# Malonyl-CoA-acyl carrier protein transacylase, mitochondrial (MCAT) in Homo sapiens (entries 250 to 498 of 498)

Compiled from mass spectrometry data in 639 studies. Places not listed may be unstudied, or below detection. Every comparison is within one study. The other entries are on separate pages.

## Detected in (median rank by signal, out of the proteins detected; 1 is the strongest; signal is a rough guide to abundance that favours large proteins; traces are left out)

- glioma stem cells; rank 4000 of 8500 (2 studies, 3000 to 5000)
- A549-ACE2 cells; rank 3100 of 5100 (1 study)
- A375 cells; rank 3400 of 6100 (11 studies, middle half 3200 to 3600)
- MKL-1 cells (Homo sapiens with Merkel cell polyomavirus); rank 2700 of 3900 (1 study)
- coronary artery endothelial cells; rank 3000 of 4800 (2 studies, 2700 to 3200)
- EA.hy926 cells; rank 3800 of 7900 (2 studies, 3800 to 3900)
- aortic endothelial cells; rank 4000 of 8600 (1 study)
- astrocytes; rank 3000 of 4800 (2 studies, 2300 to 3700)
- sperm; rank 3600 of 6800 (2 studies, 2100 to 5000)
- endometrium; rank 2700 of 4000 (1 study)
- LS174T cells; rank 3000 of 4700 (2 studies, 2200 to 3800)
- CaOV3 cells; rank 3100 of 5000 (1 study)
- HCC1937 cells; rank 2800 of 4100 (1 study)
- Huh7 xenograft tumor (Homo sapiens with Mus musculus); rank 2900 of 4400 (1 study)
- urothelial cells; rank 3800 of 7500 (1 study)
- urothelial cells (Homo sapiens with BK polyomavirus); rank 3800 of 7500 (1 study)
- MDA-MB-231 cells; rank 3500 of 6400 (10 studies, middle half 2700 to 4500)
- Burkitt lymphoma tumor; rank 3100 of 4900 (1 study)
- LGG275 astrocytoma cells; rank 3200 of 5300 (1 study)
- SNU-423 cells; rank 3600 of 6600 (1 study)
- Hep3B2.1-7 cells; rank 3600 of 6600 (1 study)
- left ventricle; rank 3300 of 5600 (4 studies, 2600 to 4200)
- HSMM-C3 cells; rank 2900 of 4100 (1 study)
- A1847 cells; rank 3000 of 4400 (1 study)
- HMy2.C1R cells; rank 3900 of 7700 (1 study)
- colon; rank 3000 of 4400 (3 studies, 2100 to 3700)
- brain organoids (Homo sapiens with Oropouche virus); rank 3200 of 5200 (1 study)
- granulosa cells; rank 3000 of 4600 (1 study)
- colon mucosa; rank 3100 of 4900 (1 study)
- interventricular septum; rank 3300 of 5400 (1 study)
- SW1990 cells; rank 3800 of 7000 (1 study)
- NCI-H2030 cells; rank 3600 of 6200 (1 study)
- MelJuSo cells; rank 3700 of 6700 (1 study)
- BT-20 cells; rank 4100 of 8100 (1 study)
- glioblastoma cells; rank 3800 of 7200 (3 studies, 2400 to 6600)
- HaCaT cells; rank 4100 of 8400 (3 studies, 4000 to 4300)
- NCI-H1568 cells; rank 3800 of 7200 (1 study)
- medulloblastoma; rank 3800 of 7200 (1 study)
- NIH:OVCAR-3 cells; rank 3200 of 4900 (1 study)
- OVSAHO cells; rank 3200 of 5000 (1 study)
- THP-1 cells; rank 3600 of 6100 (9 studies, middle half 3100 to 4000)
- SaOS-2 cells; rank 3300 of 5400 (2 studies, 2600 to 4100)
- MOLM-13 cells; rank 3500 of 5800 (3 studies, 1900 to 4000)
- foreskin fibroblasts; rank 4300 of 9000 (1 study)
- blood outgrowth endothelial cells; rank 4200 of 8300 (1 study)
- SCaBER cells; rank 3400 of 5400 (1 study)
- PNT1A cells; rank 3300 of 5300 (1 study)
- embryoid bodies; rank 4500 of 9500 (1 study)
- A673 cells; rank 3500 of 5900 (2 studies, 3500 to 3600)
- liver metastasis; rank 3900 of 7000 (1 study)
- A549-hACE2 cells (Homo sapiens with Severe acute respiratory syndrome coronavirus 2); rank 3800 of 6700 (1 study)
- SUM159PT cells; rank 3400 of 5600 (5 studies, 2100 to 3500)
- A549-hACE2 cells; rank 3800 of 6700 (1 study)
- kidney endothelial cells; rank 4300 of 8500 (1 study)
- induced pluripotent stem cells; rank 4100 of 7900 (11 studies, middle half 3800 to 4500)
- HPAC cells; rank 3600 of 6100 (1 study)
- keratinocytes; rank 3200 of 4900 (1 study)
- colon goblet cells; rank 3800 of 6800 (1 study)
- Ewing sarcoma cells; rank 4000 of 7300 (1 study)
- SK-N-SH cells (Homo sapiens with Severe acute respiratory syndrome coronavirus 2); rank 3200 of 4600 (1 study)
- iPSC-derived endothelial cells; rank 3800 of 6700 (1 study)
- A375R cells; rank 3500 of 5600 (1 study)
- lung endothelial cells; rank 4300 of 8500 (1 study)
- DAOY cells; rank 3600 of 5900 (2 studies, 3000 to 4200)
- brain endothelial cells; rank 4400 of 8500 (1 study)
- OCI-AML5 cells; rank 3600 of 5900 (1 study)
- HBEC3-KT cells; rank 3200 of 4600 (1 study)
- NB4 cells; rank 3700 of 6000 (1 study)
- CD4+ CAR-T cells; rank 3400 of 5100 (1 study)
- gingival fibroblasts (Homo sapiens with Human alphaherpesvirus 1); rank 3400 of 5200 (1 study)
- T-ALL cells; rank 4100 of 7500 (1 study)
- Capan-2 cells; rank 3400 of 4900 (1 study)
- EBC-1 cells; rank 4000 of 7100 (1 study)
- KG-1 cells; rank 3800 of 6000 (1 study)
- astrocytes (Homo sapiens with Human immunodeficiency virus 1 with Severe acute respiratory syndrome coronavirus 2); rank 3600 of 5600 (1 study)
- tumor; rank 3800 of 6200 (1 study)
- iPSC-derived neurons; rank 4200 of 7500 (4 studies, 2600 to 4900)
- Huh7 cells (Homo sapiens with SARS coronavirus); rank 3900 of 6500 (1 study)
- A549-ACE2 cells (Homo sapiens with Severe acute respiratory syndrome coronavirus 2); rank 3700 of 5700 (2 studies, 3100 to 4400)
- AGS cells; rank 3600 of 5300 (3 studies, 3100 to 3700)
- induced hepatocytes; rank 3800 of 5900 (1 study)
- cholangiocytes; rank 4300 of 7500 (1 study)
- thoracic aorta; rank 4100 of 6800 (1 study)
- liver endothelial cells; rank 4500 of 8400 (1 study)
- ovarian tumor; rank 4200 of 7300 (3 studies, 3600 to 4300)
- HFFF2 cells (Homo sapiens with Human betaherpesvirus 5); rank 4100 of 6800 (1 study)
- MFM223 and MDA-MB-231 cells; rank 4100 of 6900 (1 study)
- ARPE-19 cells; rank 4500 of 8300 (1 study)
- EOL-1 cells; rank 3800 of 5900 (1 study)
- synovial fibroblasts; rank 3800 of 6000 (1 study)
- NB1 cells; rank 4500 of 8300 (2 studies, 4500 to 4600)
- K029A cells; rank 3900 of 6300 (1 study)
- LNCaP AI cells; rank 4100 of 6700 (1 study)
- U937 cells; rank 4100 of 6800 (2 studies, 4000 to 4200)
- prostate cancer organoids; rank 4200 of 7100 (1 study)
- PLB-985 cells; rank 3800 of 5900 (1 study)
- astrocytes (Homo sapiens with Severe acute respiratory syndrome coronavirus 2); rank 3700 of 5600 (1 study)
- colorectal tumor; rank 4500 of 8000 (2 studies, 4100 to 5000)
- ME-1 cells; rank 3800 of 5800 (1 study)
- HFFF-TERT fibroblasts (Homo sapiens with human cytomegalovirus); rank 3900 of 5800 (1 study)
- HUVEC; rank 4400 of 7500 (4 studies, 3400 to 5400)
- cardiac endothelial cells; rank 4700 of 8400 (1 study)
- fibroblasts (Homo sapiens with human cytomegalovirus); rank 4100 of 6600 (1 study)
- induced neurons; rank 4500 of 7600 (3 studies, 4000 to 4800)
- MD55A3 cells; rank 4500 of 7700 (1 study)
- Ewing sarcoma xenograft tumors (Homo sapiens with Mus musculus); rank 3800 of 5600 (1 study)
- SD-1 cells; rank 3900 of 5700 (1 study)
- HaCaT cells (Homo sapiens with Human alphaherpesvirus 1); rank 4200 of 6600 (1 study)
- iPSC-derived cardiac cells; rank 4300 of 6800 (1 study)
- umbilical vein endothelial cells; rank 4000 of 5900 (2 studies, 3600 to 4400)
- SIG-M5 cells; rank 4000 of 5800 (1 study)
- HFFF-TERT fibroblasts (Homo sapiens with Human betaherpesvirus 5); rank 4600 of 7800 (1 study)
- lentoid bodies; rank 4900 of 8700 (1 study)
- synovial membrane; rank 4400 of 7000 (1 study)
- bone marrow mesenchymal stromal cells; rank 4000 of 5800 (1 study)
- fibroblasts; rank 4500 of 7500 (2 studies, 4000 to 5100)
- ML-2 cells; rank 4000 of 5800 (1 study)
- placenta barrier model; rank 4500 of 7200 (1 study)
- pancreatic tumor; rank 4800 of 8200 (2 studies, 4300 to 5300)
- RS4;11 cells; rank 4000 of 5800 (1 study)
- SH-SY5Y cells; rank 5000 of 9000 (6 studies, 2900 to 5700)
- U1 cells (Homo sapiens with Human immunodeficiency virus 1); rank 4300 of 6400 (1 study)
- hepatic stellate cells; rank 4300 of 6400 (1 study)
- kidney tubular epithelial cells; rank 5200 of 9200 (1 study)
- mesenchymal stem cells; rank 4600 of 7200 (2 studies, 4000 to 5100)
- WM239A cells; rank 4600 of 7200 (1 study)
- giant cell tumor of bone cells; rank 4600 of 7000 (1 study)
- GAMG cells; rank 4500 of 6600 (1 study)
- trophectoderm-like cells; rank 5100 of 8600 (1 study)
- NCI-H1975 cells; rank 5000 of 7900 (1 study)
- microglia; rank 4700 of 7200 (1 study)
- head and neck squamous cell carcinoma tumor; rank 5400 of 9200 (1 study)
- LM2 cells; rank 4800 of 7400 (1 study)
- osteosarcoma cells; rank 4700 of 7100 (1 study)
- liver sinusoidal endothelial cells; rank 4700 of 6800 (1 study)
- hTERT RPE-1 cells; rank 5000 of 7800 (2 studies, 4200 to 5800)
- HFFF2 cells; rank 4700 of 6700 (1 study)
- BLM cells; rank 5000 of 7700 (1 study)
- SK-MEL-147 cells; rank 5200 of 8000 (1 study)
- fibroblasts (Homo sapiens with Murine respirovirus); rank 5000 of 7300 (1 study)
- iPSC-derived neuronal cells; rank 5300 of 7600 (1 study)

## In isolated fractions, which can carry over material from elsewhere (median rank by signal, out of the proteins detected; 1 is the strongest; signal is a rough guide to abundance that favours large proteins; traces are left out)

- K562 cells, mitochondria; rank 310 of 3100 (1 study)
- HCT116 cells, mitochondria; rank 270 of 1000 (1 study)
- HEK293T cells, mitochondria; rank 540 of 2700 (2 studies, 480 to 610)
- HEK293 cells, mitochondria; rank 720 of 3400 (5 studies, 190 to 1600)
- HAP1 cells, mitochondria; rank 770 of 2700 (1 study)
- SH-SY5Y cells, mitochondria; rank 820 of 3000 (1 study)
- metastatic melanoma tissue, extracellular vesicles; rank 1800 of 6000 (1 study)

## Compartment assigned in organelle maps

- mitochondrion; U2OS cells, NCI-H1975 cells, NCI-H2009 cells, Flp-In 293 cells, MRC-5 cells, fibroblasts, liver, HEK293 cells, SGBS adipocytes, THP-1 cells, iNeurons, A549 cells

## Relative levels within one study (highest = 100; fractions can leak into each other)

- HCC38 cells 100, HCC1143 cells 93, CAL-51 cells 85, T47D cells 84, down to MDA-MB-157 cells 57
- hepatocytes 100, hepatic stellate cells 20, Kupffer cells 20, liver sinusoidal endothelial cells 10
- HL-60 cells 100, OCI-AML2 cells 53, OCI-AML5 cells 43, NB4 cells 41, down to MM6 cells 11
- SH-4 cells 100, SK-MEL-3 cells 93, SK-MEL-1 cells 78, G-361 cells 57, down to RPMI-7951 cells 36
- SU.86.86 cells 100, KYSE-270 cells 84, COR-L24 cells 51, TT cells 35
- Jurkat cells 100, CAL-33 cells 90, HEK293T cells 87, SK-N-AS cells 29
- HEK293T cells 100, HCT116 cells 95, U2OS cells 83, RPE1 cells 55
- HepG2 cells 100, HuH-6 cells 58, HLE cells 51, PH5CH hepatocytes 48, down to SNU-182 cells 24
- AsPC-1 cells 100, HPAC cells 73, SW1990 cells 69, MIA PaCa-2 cells 55, down to PANC-1 cells 30
- HepG2 cells 100, Huh-6 cells 58, HLE cells 51, PH5CH cells 48, down to SNU-182 cells 24
- KURAMOCHI cells 100, JHOC-5 cells 91, IGROV1 cells 64, SK-OV-3 cells 64, down to OVSAHO cells 48
- fractions of MDA-MB-231 cells: motile vesicles 100, blebbisomes 76, small extracellular vesicles 17, large extracellular vesicles 13

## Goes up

- human 22Rv1 prostate cancer cells vs human RWPE-1 benign prostate epithelial cells | 22Rv1 prostate cancer cells vs benign RWPE-1 cells, both in MEM | 1.7-fold (n=3)
- migrasomes purified from human 786-O renal carcinoma cells | ITM2B knockdown vs control | 1.5-fold (n=3)
- human A549-ACE2 cells | tubercidin vs DMSO, SARS-CoV infected | 1.6-fold (n=4)
- primary B cells isolated from human peripheral blood and cultured | EBV infection (2 days) vs uninfected | 1.6-fold (n=3)
- primary B cells isolated from human peripheral blood and cultured | EBV infection (4 days) vs uninfected | 2.1-fold (n=3)
- primary B cells isolated from human peripheral blood and cultured | EBV infection (7 days) vs uninfected | 2.3-fold (n=3)
- primary B cells isolated from human peripheral blood and cultured | EBV infection (14 days) vs uninfected | 1.9-fold (n=3)
- primary B cells isolated from human peripheral blood and cultured | EBV infection (28 days) vs uninfected | 1.7-fold (n=3)
- surgically resected breast tissue from patients with triple-negative breast cancer | triple-negative breast tumor vs matched adjacent non-tumor tissue | 3.2-fold (n=9)
- cultured human cells | FBL knockdown vs scrambled control, 48 h | 1.3-fold (n=3)
- human Flp-In T-REx HEK293 cells inducibly expressing V5-FLAG-tagged GCase or empty vector | L444P GCase overexpression vs empty vector | 1.4-fold (n=2)
- human HFF-1 foreskin fibroblasts | HCMV infection (72 h) vs mock, in wild-type cells | 1.9-fold (n=4)
- human HMC3 microglial cells | narciclasine (24 h) vs DMSO | 1.8-fold (n=3)
- human HMC3 microglial cells | Torin2 (24 h) vs DMSO | 1.8-fold (n=3)
- human hiPSC-derived Ngn2-induced neurons vs human hiPSCs | Ngn2-induced neurons (18 days) vs hiPSCs | 2.2-fold (n=2)
- human induced pluripotent stem cells 201B7 vs human dermal fibroblasts HDF1388 in culture | iPSC 201B7 vs parental dermal fibroblasts | 1.6-fold (n=3)
- human iPSC-derived cardiomyocytes | day 60 vs day 5 of maturation, wild type | 2.1-fold (n=3)
- human induced pluripotent stem cells differentiated into keratinocytes in culture | day 17 of differentiation vs day 0 | 1.6-fold (n=5)
- human NGN3-inducible iPSC-derived neurons (NGN3m line) differentiated in culture | day 5 vs day 0 of doxycycline-induced NGN3 differentiation | 2-fold (n=3)
- human NGN3-inducible iPSC-derived neurons (NGN3m line) differentiated in culture | day 5 vs day 3 of doxycycline-induced NGN3 differentiation | 1.9-fold (n=3)
- human Ff-I01 iPSCs differentiated into hepatocyte-like cells in 2D culture | day 7 of differentiation vs day 0 iPSCs | 1.8-fold (n=3)
- human Ff-I01 iPSCs differentiated into hepatocyte-like cells in 2D culture | day 13 of differentiation vs day 0 iPSCs | 1.6-fold (n=3)
- human Ff-I01 iPSCs differentiated into hepatocyte-like cells in 2D culture | day 17 of differentiation vs day 0 iPSCs | 3.6-fold (n=2)
- human Ff-I01 iPSCs differentiated into hepatocyte-like cells in 2D culture | day 21 of differentiation vs day 0 iPSCs | 2.4-fold (n=3)
- human K562 chronic myeloid leukemia cells and their imatinib-resistant derivative ImR | imatinib-resistant ImR vs parental K562, both drug-free | 1.8-fold (n=4)
- human LNCaP prostate cancer cells vs human RWPE-1 benign prostate epithelial cells | LNCaP prostate cancer cells vs benign RWPE-1 cells, both in MEM | 2.9-fold (n=3)
- human MM.1S multiple myeloma cells | E14 (1 µM, 18 h) vs DMSO | 2-fold (n=4)
- human OE33 oesophageal adenocarcinoma cells | radioresistant OE33R vs parental radiosensitive OE33P | 1.7-fold (n=4)
- human PaTu-8902 pancreatic cancer cells | 500 nM brequinar (7 days) vs DMSO | 1.5-fold (n=3)
- human PaTu-8902 pancreatic cancer cells | 5 uM brequinar (7 days) vs DMSO | 1.4-fold (n=3)
- human RPE1 cells arrested in G1 with palbociclib | enlarged cells vs contact-inhibited cells, both in palbociclib for 6 days | 1.3-fold (n=3)
- human SH-SY5Y neuroblastoma cells | retinoic acid in 10% FBS for 6 days vs undifferentiated | 2.2-fold (n=3)
- human SH-SY5Y neuroblastoma cells | retinoic acid then retinoic acid plus TPA in 10% FBS for 6 days vs undifferentiated | 1.8-fold (n=3)
- in vitro stimulated primary human T cells | chronic vs acute stimulation at day 8 | 2.4-fold (n=3)
- PMA-differentiated human THP-1 macrophages | MVA infection (12 h) vs mock-infected (12 h) | 1.4-fold (n=2)
- PMA-differentiated human THP-1 macrophages | MVA infection with cytosine arabinoside (12 h) vs mock-infected (12 h) | 1.3-fold (n=2)
- human TIG-3 diploid fibroblasts | hTERT and SV40 large/small T immortalization vs parental cells | 3-fold (n=4)
- human TIG-3 diploid fibroblasts | c-Myc overexpression vs immortalized TS cells | 6.7-fold (n=4)
- human U-2 OS osteosarcoma cells | CPSF6 knockdown vs non-silencing control, both at 39 °C | 1.5-fold (n=4)
- chromatin fraction of human U2OS cells | H2O2 (60 min) vs untreated | 1.7-fold (n=4)
- human U937 promonocytic cells | DON vs untreated | 1.3-fold (n=3)
- human U937 promonocytic cells | DON plus prostratin vs untreated | 1.3-fold (n=3)
- human UM-Chor1 chordoma cells expressing Cas9 | TBXT-inhibiting DARPin D4 vs control DARPin E3_5, both with non-targeting sgRNA | 1.8-fold (n=3)
- human UM-Chor1 chordoma cells expressing Cas9 | TBXT-inhibiting DARPin D4 vs control DARPin E3_5, both with IGFBP3 knockout | 1.8-fold (n=3)

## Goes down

- human 22Rv1 prostate cancer cells | PeS-9 (4 µM, 48 h) vs DMSO vehicle | 1.8-fold (n=3)
- human ASC/TERT1 adipose-derived mesenchymal stem cells carrying an empty vector | osteogenic induction for 14 days vs growth medium (day 0), mock control cells | 2-fold (n=3)
- human ASC/TERT1 adipose-derived mesenchymal stem cells carrying a control shRNA vector | osteogenic induction for 14 days vs growth medium (day 0), control shRNA cells | 1.6-fold (n=3)
- colorectal carcinoma tissue vs colorectal adenoma tissue | colorectal cancer vs adenoma | 1.5-fold (n=30)
- laser-microdissected epithelial cells from human fallopian tube lesions and high-grade serous carcinoma | p53 signature vs FOXJ1-negative epithelium | 1.8-fold (n=5)
- human HEK293 cells | COX6B1 knockout vs wild type | 2-fold (n=3)
- human HEK293 cells | ATP5F1B knockout vs wild type | 1.8-fold (n=3)
- human HEK293T cells | chronic heat stress 39 °C for 4 days vs 37 °C, Hsp90β knockout | 1.5-fold (n=3)
- human imBMEP-A immortalized bone marrow erythroid progenitor cells | day 7 vs day 0 of differentiation | 2.7-fold (n=8)
- H9 human embryonic stem cells differentiating into induced neurons by NGN2 induction | day 1 vs day 0 of neuronal differentiation | 1.3-fold (n=2)
- H9 human embryonic stem cells differentiating into induced neurons by NGN2 induction | day 2 vs day 0 of neuronal differentiation | 1.3-fold (n=2)
- H9 human embryonic stem cells differentiating into induced neurons by NGN2 induction | day 6 vs day 0 of neuronal differentiation | 1.3-fold (n=2)
- H9 human embryonic stem cells differentiating into induced neurons by NGN2 induction | day 8 vs day 0 of neuronal differentiation | 1.4-fold (n=2); this study has 2 more such comparisons
- human induced pluripotent stem cells differentiated into keratinocytes in culture | passage 0 vs day 17 of differentiation | 1.9-fold (n=5)
- human jejunal enteroids derived from adult stem cells | apical-out suspension culture vs Matrigel culture, both in differentiation medium for 6 days | 2.4-fold (n=4)
- human K029A melanoma cells | chronic BRAF-inhibitor resistant vs parental, both DMSO-treated | 1.4-fold (n=3)
- formalin-fixed paraffin-embedded liver tissue from patients with hepatocellular carcinoma | lymphocyte-rich hepatocellular carcinoma vs adjacent normal tissue | 2.2-fold (n=13)
- human LUHMES cells differentiated towards neurons in culture | day 15 of differentiation vs day 0, wild type | 2.5-fold (n=3)
- human LX2 hepatic stellate cells | 25% cell-free amniotic fluid vs none, both with TGFb | 1.8-fold (n=3)
- human MCF10A cells | TGF-β1 (10 days) vs untreated | 1.5-fold (n=2)
- human MDA-MB-231 triple-negative breast cancer cells | TR-57 (150 nM, 48 h) vs DMSO vehicle | 3.6-fold (n=11)
- human ReNcell neural stem cells differentiated into neurons | day 8 vs day 0 of neuronal induction, 2D culture | 1.5-fold (n=2)
- human SH-SY5Y neuroblastoma cells | differentiated vs undifferentiated, wild type | 2.1-fold (n=3)

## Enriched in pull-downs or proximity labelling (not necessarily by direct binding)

- poly(A) RNA-bound proteins from mitochondria isolated from 4-thiouridine-labelled human HEK293e cells | UV crosslinked vs non-crosslinked | quantified only in crosslinked (n=3)
- streptavidin pull-downs of biotin-labelled proteins from human HEK293 cells expressing mitochondrial matrix-targeted APEX2 | MTS-APEX2 labelling pull-down vs negative control | quantified only in MTS-APEX2 (n=3)
- pull-downs with recombinant AMP-Rlig1 from lysates of human HEK293 Rlig1-knockout cells vs pull-downs with beads alone from lysates of human HEK293 Rlig1-knockout cells | AMP-Rlig1 pull-down vs bead control, unstressed cells | 10-fold (n=3)
- pull-downs with recombinant K57A-Rlig1 from lysates of human HEK293 Rlig1-knockout cells vs pull-downs with beads alone from lysates of human HEK293 Rlig1-knockout cells | K57A-Rlig1 pull-down vs bead control, unstressed cells | 4.7-fold (n=3)
- antibody-guided proximity-labeling pull-downs from human HEK293T cells | anti-SSBP1 antibody vs control IgG | 11-fold (n=3)
- antibody-guided proximity-labeling pull-downs from human HEK293T cells | anti-TOMM20 antibody vs control IgG | 6.9-fold (n=3)
- Strep-tag pull-downs from human HEK293T cell lysate with recombinant H1.2 bait vs Strep-tag pull-downs from human HEK293T cell lysate with no bait protein | H1.2 pull-down vs beads only | quantified only in H1.2 wild-type (n=3)
- acyl-biotin exchange pull-downs from human HEK293T cells | with hydroxylamine vs without hydroxylamine | 4-fold (n=2)

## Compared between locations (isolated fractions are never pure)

- Homo sapiens A549 cells | late vs early endosomes, infected without amphotericin B | 1.9-fold higher (n=3)
- Homo sapiens CD4+ T cells | membrane/organelle fraction vs cytosol, resting cells | 1.9-fold higher (n=3)
- laser-microdissected epithelial cells from human fallopian tube lesions and high-grade serous carcinoma | FOXJ1-positive vs FOXJ1-negative epithelium | 1.9-fold higher (n=25)
- Homo sapiens | foreskin fibroblasts vs H9 embryonic stem cells | 1.5-fold higher (n=3)
- Homo sapiens | immortalized HCMEC/D3 cells vs primary HBMVEC | 1.5-fold higher (n=3)
- Homo sapiens HEK293F cells | nuclear fraction vs cytoplasmic fraction | 2.5-fold lower (n=4)
- Homo sapiens | hepatic stellate cells vs hepatocytes | 4.8-fold lower (n=3)
- Homo sapiens | HepG2 cells vs PH5CH hepatocytes | 1.9-fold higher (n=3)
- Homo sapiens | KURAMOCHI vs OVSAHO cells | 2-fold higher (n=6)
- Homo sapiens | KURAMOCHI vs NIHOVCAR3 cells | 1.9-fold higher (n=6)
- Homo sapiens | KURAMOCHI vs CAOV3 cells | 1.7-fold higher (n=6)
- Homo sapiens | liver sinusoidal endothelial cells vs hepatocytes | 8.4-fold lower (n=3)
- extracellular vesicles from human MDA-MB-231 breast cancer cells | MoVes vs small EVs | 6.1-fold higher (n=3)